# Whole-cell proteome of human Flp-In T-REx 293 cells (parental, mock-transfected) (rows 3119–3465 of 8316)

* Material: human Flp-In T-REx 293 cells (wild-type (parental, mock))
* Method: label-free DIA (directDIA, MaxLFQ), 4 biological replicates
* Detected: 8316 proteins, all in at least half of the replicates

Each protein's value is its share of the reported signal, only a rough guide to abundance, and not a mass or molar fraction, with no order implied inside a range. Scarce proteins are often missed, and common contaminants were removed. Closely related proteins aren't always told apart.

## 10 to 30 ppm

| gene name | accession | protein name |
| --- | --- | --- |
| AASDHPPT | Q9NRN7 | L-aminoadipate-semialdehyde dehydrogenase-phosphopantetheinyl transferase |
| ABAT | P80404 | 4-aminobutyrate aminotransferase, mitochondrial |
| ABCB1 | P08183 | ATP-dependent translocase ABCB1 |
| ABCF3 | Q9NUQ8 | ATP-binding cassette sub-family F member 3 |
| ABHD16A | O95870 | Phosphatidylserine lipase ABHD16A |
| ABL2 | P42684 | Tyrosine-protein kinase ABL2 |
| ABR | Q12979 | Active breakpoint cluster region-related protein |
| ACTR6 | Q9GZN1 | Actin-related protein 6 |
| ADO | Q96SZ5 | 2-aminoethanethiol dioxygenase |
| ALDH16A1 | Q8IZ83 | Aldehyde dehydrogenase family 16 member A1 |
| ANKFY1 | Q9P2R3 | Rabankyrin-5 |
| ANKRD27 | Q96NW4 | Ankyrin repeat domain-containing protein 27 |
| ANXA1 | P04083 | Annexin A1 |
| ANXA7 | P20073 | Annexin A7 |
| AP1G1 | O43747 | AP-1 complex subunit gamma-1 |
| AP2A2 | O94973 | AP-2 complex subunit alpha-2 |
| APEH | P13798 | Acylamino-acid-releasing enzyme |
| ARB2A | Q8WUF8 | Cotranscriptional regulator ARB2A |
| ARHGEF12 | Q9NZN5 | Rho guanine nucleotide exchange factor 12 |
| ARHGEF18 | Q6ZSZ5 | Rho guanine nucleotide exchange factor 18 |
| ARID1B | Q8NFD5 | AT-rich interactive domain-containing protein 1B |
| ARID3A | Q99856 | AT-rich interactive domain-containing protein 3A |
| ARMT1 | Q9H993 | Damage-control phosphatase ARMT1 |
| ARPIN | Q7Z6K5 | Arpin |
| ATP13A3 | Q9H7F0 | Polyamine-transporting ATPase 13A3 |
| ATP2C1 | P98194 | Calcium-transporting ATPase type 2C member 1 |
| ATP6V0A2 | Q9Y487 | V-type proton ATPase 116 kDa subunit a 2 |
| B4GAT1 | O43505 | Beta-1,4-glucuronyltransferase 1 |
| BAG3 | O95817 | BAG family molecular chaperone regulator 3 |
| BAG5 | Q9UL15 | BAG family molecular chaperone regulator 5 |
| BBX | Q8WY36 | HMG box transcription factor BBX |
| BCL11A | Q9H165 | BCL11 transcription factor A |
| BCR | P11274 | Breakpoint cluster region protein |
| BEND3 | Q5T5X7 | BEN domain-containing protein 3 |
| BIRC6 | Q9NR09 | Dual E2 ubiquitin-conjugating enzyme/E3 ubiquitin-protein ligase BIRC6 |
| BRAT1 | Q6PJG6 | Integrator complex assembly factor BRAT1 |
| BRCC3 | P46736 | Lys-63-specific deubiquitinase BRCC36 |
| BRPF3 | Q9ULD4 | Bromodomain and PHD finger-containing protein 3 |
| BUB1 | O43683 | Mitotic checkpoint serine/threonine-protein kinase BUB1 |
| C17orf75 | Q9HAS0 | Protein Njmu-R1 |
| C1orf198 | Q9H425 | Uncharacterized protein C1orf198 |
| C5orf22 | Q49AR2 | UPF0489 protein C5orf22 |
| CA8 | P35219 | Carbonic anhydrase-related protein |
| CACNA2D1 | P54289 | Voltage-dependent calcium channel subunit alpha-2/delta-1 |
| CAMSAP1 | Q5T5Y3 | Calmodulin-regulated spectrin-associated protein 1 |
| CAMSAP2 | Q08AD1 | Calmodulin-regulated spectrin-associated protein 2 |
| CAPN1 | P07384 | Calpain-1 catalytic subunit |
| CAPN2 | P17655 | Calpain-2 catalytic subunit |
| CASP8 | Q14790 | Caspase-8 |
| CBFB | Q13951 | Core-binding factor subunit beta |
| CCDC71L | Q8N9Z2 | Coiled-coil domain-containing protein 71L |
| CCDC93 | Q567U6 | Coiled-coil domain-containing protein 93 |
| CCNK | O75909 | Cyclin-K |
| CCNL2 | Q96S94 | Cyclin-L2 |
| CCZ1B/CCZ1 | P86790 | Vacuolar fusion protein CCZ1 homolog B |
| CDC6 | Q99741 | Cell division control protein 6 homolog |
| CDCA2 | Q69YH5 | Cell division cycle-associated protein 2 |
| CDCA5 | Q96FF9 | Sororin |
| CDK6 | Q00534 | Cyclin-dependent kinase 6 |
| CELF2 | O95319 | CUGBP Elav-like family member 2 |
| CEP131 | Q9UPN4 | Centrosomal protein of 131 kDa |
| CEP350 | Q5VT06 | Centrosome-associated protein 350 |
| CFAP54 | Q96N23 | Cilia- and flagella-associated protein 54 |
| CFDP1 | Q9UEE9 | Craniofacial development protein 1 |
| CGN | Q9P2M7 | Cingulin |
| CIT | O14578 | Citron Rho-interacting kinase |
| CLN5 | O75503 | Bis(monoacylglycero)phosphate synthase CLN5 |
| CLU | P10909 | Clusterin |
| CLYBL | Q8N0X4 | Citramalyl-CoA lyase, mitochondrial |
| CNN2 | Q99439 | Calponin-2 |
| CNNM3 | Q8NE01 | Metal transporter CNNM3 |
| CNOT11 | Q9UKZ1 | CCR4-NOT transcription complex subunit 11 |
| COG1 | Q8WTW3 | Conserved oligomeric Golgi complex subunit 1 |
| COG5 | Q9UP83 | Conserved oligomeric Golgi complex subunit 5 |
| COL14A1 | Q05707 | Collagen alpha-1(XIV) chain |
| COMMD4 | Q9H0A8 | COMM domain-containing protein 4 |
| COPS7A | Q9UBW8 | COP9 signalosome complex subunit 7a |
| CORO7 | P57737 | Coronin-7 |
| COX15 | Q7KZN9 | Heme A synthase COX15 |
| COX20 | Q5RI15 | Cytochrome c oxidase assembly protein COX20, mitochondrial |
| CTSC | P53634 | Dipeptidyl peptidase 1 |
| CUL7 | Q14999 | Cullin-7 |
| CWC22 | Q9HCG8 | Pre-mRNA-splicing factor CWC22 homolog |
| CXXC1 | Q9P0U4 | CXXC-type zinc finger protein 1 |
| DDA1 | Q9BW61 | DET1- and DDB1-associated protein 1 |
| DDAH1 | O94760 | N(G),N(G)-dimethylarginine dimethylaminohydrolase 1 |
| DHODH | Q02127 | Dihydroorotate dehydrogenase (quinone), mitochondrial |
| DPCD | Q9BVM2 | Protein DPCD |
| DPYSL2 | Q16555 | Dihydropyrimidinase-related protein 2 |
| DSCC1 | Q9BVC3 | Sister chromatid cohesion protein DCC1 |
| EFL1 | Q7Z2Z2 | Elongation factor-like GTPase 1 |
| EFNB1 | P98172 | Ephrin-B1 |
| EML1 | O00423 | Echinoderm microtubule-associated protein-like 1 |
| ENPEP | Q07075 | Glutamyl aminopeptidase |
| EPDR1 | Q9UM22 | Mammalian ependymin-related protein 1 |
| EPHB4 | P54760 | Ephrin type-B receptor 4 |
| EPS8 | Q12929 | Epidermal growth factor receptor kinase substrate 8 |
| ERCC2 | P18074 | General transcription and DNA repair factor IIH helicase subunit XPD |
| ERI1 | Q8IV48 | 3'-5' exoribonuclease 1 |
| ERLEC1 | Q96DZ1 | Endoplasmic reticulum lectin 1 |
| ESCO2 | Q56NI9 | N-acetyltransferase ESCO2 |
| ESPL1 | Q14674 | Separin |
| EXOC2 | Q96KP1 | Exocyst complex component 2 |
| EXOC6 | Q8TAG9 | Exocyst complex component 6 |
| EYA3 | Q99504 | Protein phosphatase EYA3 |
| FKBP9 | O95302 | Peptidyl-prolyl cis-trans isomerase FKBP9 |
| FLYWCH2 | Q96CP2 | FLYWCH family member 2 |
| FNTA | P49354 | Protein farnesyltransferase/geranylgeranyltransferase type-1 subunit alpha |
| FOCAD | Q5VW36 | Focadhesin |
| FOXRED1 | Q96CU9 | FAD-dependent oxidoreductase domain-containing protein 1 |
| FRYL | O94915 | Protein furry homolog-like |
| GAA | P10253 | Lysosomal alpha-glucosidase |
| GABARAPL2 | P60520 | Gamma-aminobutyric acid receptor-associated protein-like 2 |
| GCC2 | Q8IWJ2 | GRIP and coiled-coil domain-containing protein 2 |
| GFPT1 | Q06210 | Glutamine--fructose-6-phosphate aminotransferase [isomerizing] 1 |
| GIT1 | Q9Y2X7 | ARF GTPase-activating protein GIT1 |
| GMFB | P60983 | Glia maturation factor beta |
| GOLGA4 | Q13439 | Golgin subfamily A member 4 |
| GOSR1 | O95249 | Golgi SNAP receptor complex member 1 |
| GOSR2 | O14653 | Golgi SNAP receptor complex member 2 |
| GRN | P28799 | Progranulin |
| GSE1 | Q14687 | Genetic suppressor element 1 |
| GSS | P48637 | Glutathione synthetase |
| HAUS3 | Q68CZ6 | HAUS augmin-like complex subunit 3 |
| HAUS4 | Q9H6D7 | HAUS augmin-like complex subunit 4 |
| HDDC2 | Q7Z4H3 | 5'-deoxynucleotidase HDDC2 |
| HEATR6 | Q6AI08 | HEAT repeat-containing protein 6 |
| HLCS | P50747 | Biotin--protein ligase |
| HMGXB4 | Q9UGU5 | HMG domain-containing protein 4 |
| HOOK1 | Q9UJC3 | Protein Hook homolog 1 |
| HOOK3 | Q86VS8 | Protein Hook homolog 3 |
| HRAS | P01112 | GTPase HRas |
| HS2ST1 | Q7LGA3 | Heparan sulfate 2-O-sulfotransferase 1 |
| HSD17B8 | Q92506 | (3R)-3-hydroxyacyl-CoA dehydrogenase |
| HSPA12A | O43301 | Heat shock 70 kDa protein 12A |
| IMP4 | Q96G21 | U3 small nucleolar ribonucleoprotein protein IMP4 |
| ITPR2 | Q14571 | Inositol 1,4,5-trisphosphate-gated calcium channel ITPR2 |
| JRKL | Q9Y4A0 | Jerky protein homolog-like |
| KCTD5 | Q9NXV2 | BTB/POZ domain-containing protein KCTD5 |
| KDM5A | P29375 | Lysine-specific demethylase 5A |
| KDM6A | O15550 | Lysine-specific demethylase 6A |
| KIF1B | O60333 | Kinesin-like protein KIF1B |
| KIF21A | Q7Z4S6 | Kinesin-like protein KIF21A |
| KIF3A | Q9Y496 | Kinesin-like protein KIF3A |
| KMT2D | O14686 | Histone-lysine N-methyltransferase 2D |
| KRAS | P01116 | GTPase KRas |
| L1RE1 | Q9UN81 | LINE-1 retrotransposable element ORF1 protein |
| LCMT2 | O60294 | tRNA wybutosine-synthesizing protein 4 |
| LENG8 | Q96PV6 | Leukocyte receptor cluster member 8 |
| LETMD1 | Q6P1Q0 | LETM1 domain-containing protein 1 |
| LIG4 | P49917 | DNA ligase 4 |
| LPCAT2 | Q7L5N7 | Lysophosphatidylcholine acyltransferase 2 |
| LRRC8C | Q8TDW0 | Volume-regulated anion channel subunit LRRC8C |
| LZTFL1 | Q9NQ48 | Leucine zipper transcription factor-like protein 1 |
| MAP2K1 | Q02750 | Dual specificity mitogen-activated protein kinase kinase 1 |
| MAP2K6 | P52564 | Dual specificity mitogen-activated protein kinase kinase 6 |
| MAP2K7 | O14733 | Dual specificity mitogen-activated protein kinase kinase 7 |
| MBD2 | Q9UBB5 | Methyl-CpG-binding domain protein 2 |
| MBOAT2 | Q6ZWT7 | Membrane-bound glycerophospholipid O-acyltransferase 2 |
| MED15 | Q96RN5 | Mediator of RNA polymerase II transcription subunit 15 |
| MED26 | O95402 | Mediator of RNA polymerase II transcription subunit 26 |
| MICAL3 | Q7RTP6 | [F-actin]-monooxygenase MICAL3 |
| MKLN1 | Q9UL63 | Muskelin |
| MON2 | Q7Z3U7 | Protein MON2 homolog |
| MRM1 | Q6IN84 | rRNA methyltransferase 1, mitochondrial |
| MRPS18C | Q9Y3D5 | Small ribosomal subunit protein bS18m |
| MSL1 | Q68DK7 | Male-specific lethal 1 homolog |
| MTARC2 | Q969Z3 | Mitochondrial amidoxime reducing component 2 |
| MTMR1 | Q13613 | Phosphatidylinositol-3-phosphate phosphatase MTMR1 |
| MTMR2 | Q13614 | Phosphatidylinositol-3,5-bisphosphate 3-phosphatase MTMR2 |
| MYC | P01106 | Myc proto-oncogene protein |
| MYH14 | Q7Z406 | Myosin-14 |
| MYO5A | Q9Y4I1 | Unconventional myosin-Va |
| NAGA | P17050 | Alpha-N-acetylgalactosaminidase |
| NAXE | Q8NCW5 | NAD(P)H-hydrate epimerase |
| NCK1 | P16333 | SH2/SH3 adapter protein NCK1 |
| NCOR1 | O75376 | Nuclear receptor corepressor 1 |
| NDUFAF1 | Q9Y375 | Complex I intermediate-associated protein 30, mitochondrial |
| NDUFAF7 | Q7L592 | Protein arginine methyltransferase NDUFAF7, mitochondrial |
| NDUFB3 | O43676 | NADH dehydrogenase [ubiquinone] 1 beta subcomplex subunit 3 |
| NDUFB4 | O95168 | NADH dehydrogenase [ubiquinone] 1 beta subcomplex subunit 4 |
| NEO1 | Q92859 | Neogenin |
| NF1 | P21359 | Neurofibromin |
| NF2 | P35240 | Merlin |
| NID1 | P14543 | Nidogen-1 |
| NR2C2 | P49116 | Nuclear receptor subfamily 2 group C member 2 |
| NSRP1 | Q9H0G5 | Nuclear speckle splicing regulatory protein 1 |
| NT5C2 | P49902 | Cytosolic purine 5'-nucleotidase |
| NT5DC2 | Q9H857 | 5'-nucleotidase domain-containing protein 2 |
| NUCB2 | P80303 | Nucleobindin-2 |
| NUP43 | Q8NFH3 | Nucleoporin Nup43 |
| ODR4 | Q5SWX8 | Protein odr-4 homolog |
| OGA | O60502 | Protein O-GlcNAcase |
| OMA1 | Q96E52 | Metalloendopeptidase OMA1, mitochondrial |
| PAM16 | Q9Y3D7 | Mitochondrial import inner membrane translocase subunit TIM16 |
| PARG | Q86W56 | Poly(ADP-ribose) glycohydrolase |
| PCYT2 | Q99447 | Ethanolamine-phosphate cytidylyltransferase |
| PDE4DIP | Q5VU43 | Myomegalin |
| PDE6D | O43924 | Retinal rod rhodopsin-sensitive cGMP 3',5'-cyclic phosphodiesterase subunit delta |
| PDF | Q9HBH1 | Peptide deformylase, mitochondrial |
| PDPR | Q8NCN5 | Pyruvate dehydrogenase phosphatase regulatory subunit, mitochondrial |
| PEBP1 | P30086 | Phosphatidylethanolamine-binding protein 1 |
| PGS1 | Q32NB8 | CDP-diacylglycerol--glycerol-3-phosphate 3-phosphatidyltransferase, mitochondrial |
| PHC2 | Q8IXK0 | Polyhomeotic-like protein 2 |
| PHC3 | Q8NDX5 | Polyhomeotic-like protein 3 |
| PHRF1 | Q9P1Y6 | PHD and RING finger domain-containing protein 1 |
| PIGW | Q7Z7B1 | Glucosaminyl-phosphatidylinositol-acyltransferase PIGW |
| PIK3C2A | O00443 | Phosphatidylinositol 4-phosphate 3-kinase C2 domain-containing subunit alpha |
| PIK3C3 | Q8NEB9 | Phosphatidylinositol 3-kinase catalytic subunit type 3 |
| PIK3R1 | P27986 | Phosphatidylinositol 3-kinase regulatory subunit alpha |
| PLAA | Q9Y263 | Phospholipase A-2-activating protein |
| PLEKHA5 | Q9HAU0 | Pleckstrin homology domain-containing family A member 5 |
| PLIN3 | O60664 | Perilipin-3 |
| PLXNA1 | Q9UIW2 | Plexin-A1 |
| POLR3G | O15318 | DNA-directed RNA polymerase III subunit RPC7 |
| POMGNT1 | Q8WZA1 | Protein O-linked-mannose beta-1,2-N-acetylglucosaminyltransferase 1 |
| POU2F1 | P14859 | POU domain, class 2, transcription factor 1 |
| PPIH | O43447 | Peptidyl-prolyl cis-trans isomerase H |
| PPME1 | Q9Y570 | Protein phosphatase methylesterase 1 |
| PPOX | P50336 | Protoporphyrinogen oxidase |
| PRKAA2 | P54646 | 5'-AMP-activated protein kinase catalytic subunit alpha-2 |
| PRKACB | P22694 | cAMP-dependent protein kinase catalytic subunit beta |
| PRMT3 | O60678 | Protein arginine N-methyltransferase 3 |
| PROSER2 | Q86WR7 | Proline and serine-rich protein 2 |
| PRPF18 | Q99633 | Pre-mRNA-splicing factor 18 |
| PRPSAP1 | Q14558 | Phosphoribosyl pyrophosphate synthase-associated protein 1 |
| PSAP | P07602 | Prosaposin |
| PSME2 | Q9UL46 | Proteasome activator complex subunit 2 |
| PSMG2 | Q969U7 | Proteasome assembly chaperone 2 |
| RAB24 | Q969Q5 | Ras-related protein Rab-24 |
| RAB33B | Q9H082 | Ras-related protein Rab-33B |
| RAB34 | Q9BZG1 | Ras-related protein Rab-34 |
| RAB8B | Q92930 | Ras-related protein Rab-8B |
| RABGAP1 | Q9Y3P9 | Rab GTPase-activating protein 1 |
| RAI1 | Q7Z5J4 | Retinoic acid-induced protein 1 |
| RAP1GDS1 | P52306 | Rap1 GTPase-GDP dissociation stimulator 1 |
| RAPGEF4 | Q8WZA2 | Rap guanine nucleotide exchange factor 4 |
| RBM7 | Q9Y580 | RNA-binding protein 7 |
| RNGTT | O60942 | mRNA-capping enzyme |
| RNPC3 | Q96LT9 | RNA-binding region-containing protein 3 |
| ROCK1 | Q13464 | Rho-associated protein kinase 1 |
| RPL26 | P61254 | Large ribosomal subunit protein uL24 |
| RPL36 | Q9Y3U8 | Large ribosomal subunit protein eL36 |
| RPS6KA1 | Q15418 | Ribosomal protein S6 kinase alpha-1 |
| RPTOR | Q8N122 | Regulatory-associated protein of mTOR |
| RPUSD2 | Q8IZ73 | Pseudouridylate synthase RPUSD2 |
| RREB1 | Q92766 | Ras-responsive element-binding protein 1 |
| SAAL1 | Q96ER3 | Protein SAAL1 |
| SACS | Q9NZJ4 | Sacsin |
| SBF1 | O95248 | Myotubularin-related protein 5 |
| SCARB1 | Q8WTV0 | Scavenger receptor class B member 1 |
| SCRN1 | Q12765 | Secernin-1 |
| SDC4 | P31431 | Syndecan-4 |
| SDCBP | O00560 | Syntenin-1 |
| SEC11C | Q9BY50 | Signal peptidase complex catalytic subunit SEC11C |
| SEC61A2 | Q9H9S3 | Protein transport protein Sec61 subunit alpha isoform 2 |
| SERPINB1 | P30740 | Leukocyte elastase inhibitor |
| SERPINB6 | P35237 | Serpin B6 |
| SERPINB7 | O75635 | Serpin B7 |
| SETD2 | Q9BYW2 | Histone-lysine N-methyltransferase SETD2 |
| SGF29 | Q96ES7 | SAGA-associated factor 29 |
| SIPA1L3 | O60292 | Signal-induced proliferation-associated 1-like protein 3 |
| SIRT1 | Q96EB6 | NAD-dependent protein deacetylase sirtuin-1 |
| SKA2 | Q8WVK7 | Spindle and kinetochore-associated protein 2 |
| SLC16A10 | Q8TF71 | Monocarboxylate transporter 10 |
| SLC19A1 | P41440 | Reduced folate transporter |
| SLC25A46 | Q96AG3 | Mitochondrial outer membrane protein SLC25A46 |
| SLC30A6 | Q6NXT4 | Zinc transporter 6 |
| SLC35E1 | Q96K37 | Solute carrier family 35 member E1 |
| SLC37A4 | O43826 | Glucose-6-phosphate exchanger SLC37A4 |
| SLC6A15 | Q9H2J7 | Sodium-dependent neutral amino acid transporter B(0)AT2 |
| SLC7A2 | P52569 | Cationic amino acid transporter 2 |
| SMG7 | Q92540 | Nonsense-mediated mRNA decay factor SMG7 |
| SNRPB | P14678 | Small nuclear ribonucleoprotein-associated proteins B and B' |
| SNX12 | Q9UMY4 | Sorting nexin-12 |
| SPAST | Q9UBP0 | Spastin |
| SPECC1L | Q69YQ0 | Cytospin-A |
| SRA1 | Q9HD15 | Steroid receptor RNA activator 1 |
| SRSF12 | Q8WXF0 | Serine/arginine-rich splicing factor 12 |
| SSBP1 | Q04837 | Single-stranded DNA-binding protein, mitochondrial |
| STARD7 | Q9NQZ5 | StAR-related lipid transfer protein 7, mitochondrial |
| STEAP3 | Q658P3 | Metalloreductase STEAP3 |
| STK3 | Q13188 | Serine/threonine-protein kinase 3 |
| STRN4 | Q9NRL3 | Striatin-4 |
| SV2A | Q7L0J3 | Synaptic vesicle glycoprotein 2A |
| SVIL | O95425 | Supervillin |
| SWAP70 | Q9UH65 | Switch-associated protein 70 |
| SYF2 | O95926 | Pre-mRNA-splicing factor SYF2 |
| TACO1 | Q9BSH4 | Translational activator of cytochrome c oxidase 1 |
| TADA3 | O75528 | Transcriptional adapter 3 |
| TAF5 | Q15542 | Transcription initiation factor TFIID subunit 5 |
| TAOK1 | Q7L7X3 | Serine/threonine-protein kinase TAO1 |
| TASOR | Q9UK61 | Protein TASOR |
| TASOR2 | Q5VWN6 | Protein TASOR 2 |
| TATDN1 | Q6P1N9 | Deoxyribonuclease TATDN1 |
| TBC1D5 | Q92609 | TBC1 domain family member 5 |
| TBK1 | Q9UHD2 | Serine/threonine-protein kinase TBK1 |
| TCAIM | Q8N3R3 | T-cell activation inhibitor, mitochondrial |
| TDG | Q13569 | G/T mismatch-specific thymine DNA glycosylase |
| TDRKH | Q9Y2W6 | Tudor and KH domain-containing protein |
| TDRP | Q86YL5 | Testis development-related protein |
| TEFM | Q96QE5 | Transcription elongation factor, mitochondrial |
| TFAP2A | P05549 | Transcription factor AP-2-alpha |
| THUMPD3 | Q9BV44 | tRNA (guanine(6)-N(2))-methyltransferase THUMP3 |
| TIMMDC1 | Q9NPL8 | Complex I assembly factor TIMMDC1, mitochondrial |
| TMEM41A | Q96HV5 | Transmembrane protein 41A |
| TRIM11 | Q96F44 | E3 ubiquitin-protein ligase TRIM11 |
| TRIP11 | Q15643 | Thyroid receptor-interacting protein 11 |
| TRMU | O75648 | Mitochondrial tRNA-specific 2-thiouridylase 1 |
| TSR2 | Q969E8 | Pre-rRNA-processing protein TSR2 homolog |
| TTF1 | Q15361 | Transcription termination factor 1 |
| TUBGCP6 | Q96RT7 | Gamma-tubulin complex component 6 |
| TUT7 | Q5VYS8 | Terminal uridylyltransferase 7 |
| TXNDC9 | O14530 | Thioredoxin domain-containing protein 9 |
| TYSND1 | Q2T9J0 | Peroxisomal leader peptide-processing protease |
| UBE2Q1 | Q7Z7E8 | Ubiquitin-conjugating enzyme E2 Q1 |
| UBR3 | Q6ZT12 | E3 ubiquitin-protein ligase UBR3 |
| UGGT2 | Q9NYU1 | UDP-glucose:glycoprotein glucosyltransferase 2 |
| UPF2 | Q9HAU5 | Regulator of nonsense transcripts 2 |
| URI1 | O94763 | Unconventional prefoldin RPB5 interactor 1 |
| UROD | P06132 | Uroporphyrinogen decarboxylase |
| USP16 | Q9Y5T5 | Ubiquitin carboxyl-terminal hydrolase 16 |
| USP8 | P40818 | Ubiquitin carboxyl-terminal hydrolase 8 |
| VASP | P50552 | Vasodilator-stimulated phosphoprotein |
| VEZT | Q9HBM0 | Vezatin |
| VPS13C | Q709C8 | Intermembrane lipid transfer protein VPS13C |
| VPS51 | Q9UID3 | Vacuolar protein sorting-associated protein 51 homolog |
| VPS52 | Q8N1B4 | Vacuolar protein sorting-associated protein 52 homolog |
| WASH3P/WASH2P/WASH6P | C4AMC7 | Putative WAS protein family homolog 3 |
| WASHC5 | Q12768 | WASH complex subunit 5 |
| WDR26 | Q9H7D7 | WD repeat-containing protein 26 |
| WDR41 | Q9HAD4 | WD repeat-containing protein 41 |
| WDR76 | Q9H967 | WD repeat-containing protein 76 |
| WDR82 | Q6UXN9 | WD repeat-containing protein 82 |
| WRAP73 | Q9P2S5 | WD repeat-containing protein WRAP73 |
| XRCC3 | O43542 | DNA repair protein XRCC3 |
| ZC3H7A | Q8IWR0 | Zinc finger CCCH domain-containing protein 7A |
| ZCCHC9 | Q8N567 | Zinc finger CCHC domain-containing protein 9 |
| ZEB1 | P37275 | Zinc finger E-box-binding homeobox 1 |
| ZFC3H1 | O60293 | Zinc finger C3H1 domain-containing protein |
| ZHX2 | Q9Y6X8 | Zinc fingers and homeoboxes protein 2 |
| ZMYM3 | Q14202 | Zinc finger MYM-type protein 3 |
| ZNF292 | O60281 | Zinc finger protein 292 |
| ZNF384 | Q8TF68 | Zinc finger protein 384 |
| ZNF771 | Q7L3S4 | Zinc finger protein 771 |
| ZZEF1 | O43149 | Zinc finger ZZ-type and EF-hand domain-containing protein 1 |
| ZZZ3 | Q8IYH5 | ZZ-type zinc finger-containing protein 3 |